Os08g0299000 Os08g0299000 protein, Oryza sativa [A0A8J8YB24]

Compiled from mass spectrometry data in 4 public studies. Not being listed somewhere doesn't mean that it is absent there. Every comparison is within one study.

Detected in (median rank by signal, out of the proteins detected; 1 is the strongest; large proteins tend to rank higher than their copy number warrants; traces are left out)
- shoot [rank 1300 of 4300 (1 study)]
- shoot (Oryza sativa with Rhizoctonia solani) [rank 1400 of 4300 (1 study)]
- seed [rank 2600 of 6000 (1 study)]
- leaf [rank 3900 of 7500 (3 studies, 3000 to 4100)]